# Metabolite changes in lentil (Lens culinaris cv. Anicia) seeds after 12 h of imbibition at 25°C

Lentil seeds of cultivar Anicia were soaked in water for 4 hours and then kept at 100% humidity and 25°C under continuous light. Seeds sampled at 12 h, roughly when the first seeds germinated, are compared with dry seeds. Soluble metabolites were measured by gas chromatography–mass spectrometry after methoximation and silylation.

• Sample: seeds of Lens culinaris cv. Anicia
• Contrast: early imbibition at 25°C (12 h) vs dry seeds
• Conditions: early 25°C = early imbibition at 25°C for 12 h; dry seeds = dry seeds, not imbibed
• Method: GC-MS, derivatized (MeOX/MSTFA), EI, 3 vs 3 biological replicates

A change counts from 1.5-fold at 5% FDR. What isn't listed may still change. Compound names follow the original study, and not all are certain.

Of 112 compounds tested, 43 were higher and 1 lower in “early 25°C” than in “dry seeds”.

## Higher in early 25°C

| molecule | fold |
| --- | --- |
| Glucose 6-phosphate | 3800000-fold |
| Fructose 6-phosphate | 920000-fold |
| Inositol phosphoglycerol | 29000-fold |
| Proline | 7600-fold |
| Hexonic acid | 3200-fold |
| Glutamine | 51-fold |
| Serine | 22-fold |
| Glutamic acid | 13-fold |
| Threonine | 9.7-fold |
| Aspartic acid | 6.3-fold |
| Methionine | 5.4-fold |
| Threonic acid lactone | 5-fold |
| Pyruvic acid | 4.7-fold |
| Isoleucine | 4.4-fold |
| Leucine | 4.3-fold |
| MG 16:0 | 4.2-fold |
| Tyrosine | 4-fold |
| Valine | 3.9-fold |
| Phenylalanine | 3.6-fold |
| Sucrose | 3.5-fold |
| 2-Oxoglutaric acid | 3.5-fold |
| alpha-Linolenic acid | 3.3-fold |
| Ethanolamine | 3.2-fold |
| Glycerol 3-phosphate | 3.1-fold |
| Asparagine | 2.7-fold |
| Pinitol | 2.6-fold |
| Galactopinitol B | 2.6-fold |
| Itaconic acid | 2.5-fold |
| Galactopinitol A | 2.4-fold |
| Lysine | 2.4-fold |
| Digalactosylglycerol | 2.4-fold |
| Nicotinic acid | 2.3-fold |
| Galactinol | 2.3-fold |
| myo-Inositol | 2.3-fold |
| D-chiro-Inositol | 2.3-fold |
| Fagopyritol A1 | 2.3-fold |
| Fagopyritol B1 | 2.2-fold |
| Raffinose | 2.1-fold |
| Ciceritol | 2.1-fold |
| Stigmasterol | 2-fold |
| Arginine | 1.9-fold |
| Succinic acid | 1.9-fold |
| Arabitol | 1.7-fold |

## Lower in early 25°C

| compound | fold |
| --- | --- |
| 2-Hydroxyglutaric acid | 2000-fold |

Glucose 6-phosphate, fructose 6-phosphate, inositol phosphoglycerol and proline were not detected in dry seeds, so their very large fold values only mark their appearance and are not precise ratios. Glutamine, serine, glutamic acid and other free amino acids also rise, reflecting reactivated metabolism and early breakdown of reserves. 2-Hydroxyglutaric acid behaves the other way and was not detected after imbibition.